# Coiled-coil domain-containing protein R3HCC1L (R3hcc1l), Mus musculus

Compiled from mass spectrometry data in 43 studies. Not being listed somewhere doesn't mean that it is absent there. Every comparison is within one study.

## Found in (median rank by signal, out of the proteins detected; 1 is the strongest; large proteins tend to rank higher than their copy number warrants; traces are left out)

• lung adenocarcinoma cells  rank 3100 of 5500 (1 study)
• induced regulatory T cells  rank 2600 of 3800 (1 study)
• femur  rank 3400 of 6200 (1 study)
• kidney  rank 4000 of 8600 (2 studies, 990 to 7100)
• NIH-3T3 cells  rank 3700 of 6800 (1 study)
• Th2 cells  rank 4000 of 7200 (1 study)
• Hepa 1-6 cells  rank 4300 of 7800 (1 study)
• retina  rank 4300 of 7700 (1 study)
• mast cells  rank 4000 of 6600 (1 study)
• embryonic stem cells  rank 4300 of 7300 (2 studies, 3300 to 5200)
• B16-F10 cells  rank 4500 of 7400 (1 study)
• B cells  rank 4500 of 7500 (1 study)
• CD8+ T cells  rank 4400 of 6800 (3 studies)
• muscle stem cells  rank 4500 of 6900 (1 study)
• bone marrow-derived macrophages  rank 4900 of 8000 (2 studies, 4200 to 5500)
• cytotoxic T cells  rank 4400 of 6600 (1 study)
• embryonic fibroblasts  rank 4800 of 7300 (4 studies, 3200 to 6100)
• IMG microglial cells  rank 5100 of 7700 (2 studies, 5000 to 5100)
• BV-2 cells  rank 5300 of 8100 (1 study)
• blood progenitor cells  rank 5400 of 8300 (1 study)
• gonadal white adipocytes  rank 5300 of 7600 (1 study)
• striatum  rank 5800 of 8800 (1 study)
• subcutaneous adipose tissue  rank 5800 of 8700 (1 study)
• visceral adipose tissue  rank 5800 of 8700 (1 study)
• hippocampus  rank 5800 of 8400 (1 study)
• hepatoma cells  rank 6000 of 8600 (1 study)
• kidney glomerulus  rank 6100 of 8800 (1 study)
• lung  rank 6600 of 9700 (1 study)
• brain  rank 6900 of 9900 (1 study)

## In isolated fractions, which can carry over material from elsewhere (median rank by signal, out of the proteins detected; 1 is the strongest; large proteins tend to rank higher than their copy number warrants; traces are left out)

• liver, nuclear extract  rank 1500 of 6500 (1 study)
• kidney, nuclear extract  rank 1900 of 7200 (1 study)

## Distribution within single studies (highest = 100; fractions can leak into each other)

• sciatic nerve 100, dorsal spinal cord 39

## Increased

• CD19+ B cells sorted from lymph nodes of adult C57BL/6 mice; LPS and IL-4 (24 h) vs naive: 3× (n=3)
• B cells purified from lymph nodes of adult C57BL/6 mice; anti-CD40 + IL-4 (40 h) vs naive: 1.6× (n=3)
• membrane fraction of bone marrow cells from INR leukemic mice co-cultured with bone marrow endothelial cells; Compound 27 Elovl1 inhibitor (7 days) vs vehicle: 1.7× (n=3)
• sorted male germ cells from mouse testis; zygotene vs leptotene spermatocytes: 2× (n=3)

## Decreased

• primary CD4+ T cells from mice transduced with an empty vector; CD3/CD28 activation for 48 h vs non-stimulated, empty vector: 1.5× (n=4)
• EpCAM+ colonic epithelial cells sorted from distal colon of C57BL/6 mice; wild-type C. rodentium-attached cells (6 dpi) vs uninfected: 1.7× (n=3)
• EpCAM+ colonic epithelial cells sorted from distal colon of C57BL/6 mice; CRM12 C. rodentium-attached cells (6 dpi) vs uninfected: 1.9× (n=3)
• primary hepatocytes isolated from liver of adult male C57BL/6NTac mice and 2D-cultured vs liver of adult male C57BL/6NTac mice; 24 h 2D culture of primary hepatocytes vs whole liver: 2.3× (n=8)
• spleen of C57BL/6J mice; 4 weeks vs 1 week of age: 3.3× (n=10)